Proteins co-purifying with IRSp53-GFP versus GFP alone in mouse CAD neuronal cells

IRSp53 (gene Baiap2), an I-BAR domain protein that bends membranes outward and links them to actin polymerases at filopodia, was expressed as a GFP fusion in mouse Cath.a-differentiated neuronal cells and pulled down with an anti-GFP nanobody resin. Cells expressing free GFP served as the background control. The work asks how IRSp53 and its partner Eps8 support tunnelling nanotubes between cells.

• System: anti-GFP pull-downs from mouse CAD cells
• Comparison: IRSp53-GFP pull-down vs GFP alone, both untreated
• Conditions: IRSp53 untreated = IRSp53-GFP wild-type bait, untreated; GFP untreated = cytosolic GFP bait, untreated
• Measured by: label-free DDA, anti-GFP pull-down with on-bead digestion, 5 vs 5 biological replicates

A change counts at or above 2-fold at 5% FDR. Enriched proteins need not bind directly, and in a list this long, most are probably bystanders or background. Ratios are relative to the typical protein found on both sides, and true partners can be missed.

Of 682 proteins compared, 119 were enriched.

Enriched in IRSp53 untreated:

| gene name | protein name | fold | replicates agreeing |
| --- | --- | --- | --- |
| Baiap2 | Brain-specific angiogenesis inhibitor 1-associated protein 2 | 620× | 5/5 |
| Ranbp9 | Ran-binding protein 9 | 260× | 5/5 |
| Pabpc1 | Polyadenylate-binding protein 1 | 130× | 5/5 |
| Nckap1 | Nck-associated protein 1 | 46× | 5/5 |
| Wasf2 | Actin-binding protein WASF2 | 38× | 5/5 |
| Srrm2 | Serine/arginine repetitive matrix protein 2 | 29× | 5/5 |
| Bclaf1 | Bcl-2-associated transcription factor 1 | 28× | 5/5 |
| Cyfip1 | Cytoplasmic FMR1-interacting protein 1 | 25× | 5/5 |
| Mkln1 | Muskelin | 22× | 5/5 |
| Erh | Enhancer of rudimentary homolog | 20× | 5/5 |
| Abi2 | Abl interactor 2 | 20× | 5/5 |
| Cad | Multifunctional protein CAD | 17× | 5/5 |
| Rpl3 | Large ribosomal subunit protein uL3 | 16× | 5/5 |
| Srsf6 | Serine/arginine-rich splicing factor 6 | 16× | 5/5 |
| Ywhag | 14-3-3 protein gamma | 12× | 5/5 |
| Ywhaz | 14-3-3 protein zeta/delta | 11× | 5/5 |
| Abi1 | Abl interactor 1 | 11× | 5/5 |
| Rpl36a | Large ribosomal subunit protein eL42 | 10× | 5/5 |
| Sf3b3 | Splicing factor 3B subunit 3 | 9.6× | 5/5 |
| Srsf3 | Serine/arginine-rich splicing factor 3 | 9.5× | 5/5 |
| Nop56 | Nucleolar protein 56 | 8.6× | 5/5 |
| Rpl4 | Large ribosomal subunit protein uL4 | 8.2× | 5/5 |
| Rpl5 | Large ribosomal subunit protein uL18 | 8.2× | 5/5 |
| Rpl27 | Large ribosomal subunit protein eL27 | 8.2× | 5/5 |
| Rpl8 | Large ribosomal subunit protein uL2 | 8.1× | 5/5 |
| Rplp2 | Large ribosomal subunit protein P2 | 8.1× | 5/5 |
| Brk1 | Protein BRICK1 | 8× | 5/5 |
| Prpf19 | Pre-mRNA-processing factor 19 | 7.5× | 5/5 |
| Hspa9 | Stress-70 protein, mitochondrial | 7.4× | 5/5 |
| Rplp0 | Large ribosomal subunit protein uL10 | 7.4× | 5/5 |
| Srsf5 | Serine/arginine-rich splicing factor 5 | 7.3× | 5/5 |
| Ywhae | 14-3-3 protein epsilon | 7× | 5/5 |
| Rpl7 | Large ribosomal subunit protein uL30 | 6.9× | 5/5 |
| Hspa8 | Heat shock cognate 71 kDa protein | 6.8× | 5/5 |
| Rplp1 | Large ribosomal subunit protein P1 | 6.7× | 5/5 |
| Rrp1b | Ribosomal RNA processing protein 1 homolog B | 6.3× | 5/5 |
| Rps18 | Small ribosomal subunit protein uS13 | 5.5× | 5/5 |
| Rpl13 | Large ribosomal subunit protein eL13 | 5.4× | 5/5 |
| Fxr2 | RNA-binding protein FXR2 | 5.4× | 5/5 |
| Nop58 | Nucleolar protein 58 | 5.2× | 5/5 |
| Rps3a | Small ribosomal subunit protein eS1 | 5.2× | 5/5 |
| Hspa5 | Endoplasmic reticulum chaperone BiP | 5.2× | 5/5 |
| Wasf1 | Actin-binding protein WASF1 | 4.9× | 5/5 |
| Rpl27a | Large ribosomal subunit protein uL15 | 4.9× | 5/5 |
| Rpl12 | Large ribosomal subunit protein uL11 | 4.4× | 5/5 |
| Rpl24 | Large ribosomal subunit protein eL24 | 4.4× | 5/5 |
| Rps19 | Small ribosomal subunit protein eS19 | 4× | 5/5 |
| Dhx15 | ATP-dependent RNA helicase DHX15 | 4× | 5/5 |
| Rps11 | Small ribosomal subunit protein uS17 | 3.9× | 5/5 |
| Rps8 | Small ribosomal subunit protein eS8 | 3.8× | 5/5 |
| Rps17 | Small ribosomal subunit protein eS17 | 3.7× | 5/5 |
| Rps3 | Small ribosomal subunit protein uS3 | 3.6× | 5/5 |
| Rps28 | Small ribosomal subunit protein eS28 | 3.6× | 5/5 |
| Slc25a12 | Electrogenic aspartate/glutamate antiporter SLC25A12, mitochondrial | 3.5× | 5/5 |
| Rpl14 | Large ribosomal subunit protein eL14 | 3.5× | 5/5 |
| Rpl29 | Large ribosomal subunit protein eL29 | 3.4× | 5/5 |
| Mybbp1a | Myb-binding protein 1A | 3.3× | 5/5 |
| Ywhaq | 14-3-3 protein theta | 3× | 5/5 |
| Rpl18 | Large ribosomal subunit protein eL18 | 2.9× | 5/5 |
| Rpl11 | Large ribosomal subunit protein uL5 | 2.7× | 5/5 |

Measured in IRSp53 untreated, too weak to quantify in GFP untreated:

| symbol | protein name | replicates detected |
| --- | --- | --- |
| Q91Z58 | Uncharacterized protein C6orf132 homolog | 5/5 |
| Wdr26 | WD repeat-containing protein 26 | 5/5 |
| Wipf3 | WAS/WASL-interacting protein family member 3 | 5/5 |
| Sgpl1 | Sphingosine-1-phosphate lyase 1 | 4/5 |
| Maea | E3 ubiquitin-protein transferase MAEA | 5/5 |
| Srsf7 | Serine/arginine-rich splicing factor 7 | 5/5 |
| Srrm1 | Serine/arginine repetitive matrix protein 1 | 5/5 |
| Fip1l1 | Pre-mRNA 3'-end-processing factor FIP1 | 5/5 |
| Fbxo31 | F-box only protein 31 | 5/5 |
| Rbbp6 | E3 ubiquitin-protein ligase RBBP6 | 5/5 |
| Cpsf1 | Cleavage and polyadenylation specificity factor subunit 1 | 5/5 |
| Ylpm1 | YLP motif-containing protein 1 | 5/5 |
| Gid8 | Glucose-induced degradation protein 8 homolog | 5/5 |
| Cpsf2 | Cleavage and polyadenylation specificity factor subunit 2 | 5/5 |
| Eif4a3 | Eukaryotic initiation factor 4A-III | 5/5 |
| Nudt21 | Cleavage and polyadenylation specificity factor subunit 5 | 4/5 |
| Srsf10 | Serine/arginine-rich splicing factor 10 | 5/5 |
| Sf3b2 | Splicing factor 3B subunit 2 | 5/5 |
| Rpl21 | Large ribosomal subunit protein eL21 | 5/5 |
| Tra2a | Transformer-2 protein homolog alpha | 5/5 |
| Rmnd5a | E3 ubiquitin-protein ligase RMND5A | 5/5 |
| Cul1 | Cullin-1 | 5/5 |
| Cyfip2 | Cytoplasmic FMR1-interacting protein 2 | 5/5 |
| Tra2b | Transformer-2 protein homolog beta | 5/5 |
| Sf3b1 | Splicing factor 3B subunit 1 | 5/5 |
| Thrap3 | Thyroid hormone receptor-associated protein 3 | 5/5 |
| Ranbp10 | Ran-binding protein 10 | 5/5 |
| Rps24 | Small ribosomal subunit protein eS24 | 5/5 |
| Raly | RNA-binding protein Raly | 5/5 |
| Snrnp200 | U5 small nuclear ribonucleoprotein 200 kDa helicase | 5/5 |
| Ywhah | 14-3-3 protein eta | 4/5 |
| Eftud2 | 116 kDa U5 small nuclear ribonucleoprotein component | 5/5 |
| Sf3a1 | Splicing factor 3A subunit 1 | 5/5 |
| Son | Protein SON | 5/5 |
| Ypel5 | Protein yippee-like 5 | 5/5 |
| Pnn | Pinin | 5/5 |
| Fbxo11 | F-box only protein 11 | 5/5 |
| Rpl17 | Large ribosomal subunit protein uL22 | 5/5 |
| Cpsf3 | Cleavage and polyadenylation specificity factor subunit 3 | 5/5 |
| Peg10 | Retrotransposon-derived protein PEG10 | 5/5 |
| Rpl32 | Large ribosomal subunit protein eL32 | 5/5 |
| Ywhab | 14-3-3 protein beta/alpha | 5/5 |
| Rmdn3 | Regulator of microtubule dynamics protein 3 | 4/5 |
| H3c2 | Histone H3.2 | 4/5 |
| Snrpd1 | Small nuclear ribonucleoprotein Sm D1 | 5/5 |
| Sap18 | Histone deacetylase complex subunit SAP18 | 5/5 |
| Prpf8 | Pre-mRNA-processing-splicing factor 8 | 5/5 |
| Ppig | Peptidyl-prolyl cis-trans isomerase G | 5/5 |
| Dhx30 | ATP-dependent RNA helicase DHX30 | 5/5 |
| Nvl | Nuclear valosin-containing protein-like | 5/5 |
| Cpsf4 | Cleavage and polyadenylation specificity factor subunit 4 | 5/5 |
| Pum3 | Pumilio homolog 3 | 4/5 |
| Ssb | Lupus La protein homolog | 5/5 |
| Ice1 | Little elongation complex subunit 1 | 5/5 |
| Cdk12 | Cyclin-dependent kinase 12 | 5/5 |
| Enah | Protein enabled homolog | 5/5 |
| Espn | Espin | 5/5 |
| Rnps1 | RNA-binding protein with serine-rich domain 1 | 5/5 |
| Brix1 | Ribosome biogenesis protein BRX1 homolog | 4/5 |

The full WAVE regulatory complex (Wasf1, Wasf2, Cyfip1, Nckap1, Abi1, Abi2, Brk1), a long-known IRSp53 partner that activates Arp2/3, is strongly enriched, as are 14-3-3 proteins. Several subunits of the CTLH ubiquitin ligase complex (Ranbp9, muskelin, Wdr26, Maea, Gid8) also co-purify. Many splicing factors and ribosomal proteins are enriched too and may reflect RNA-bound background rather than specific binding.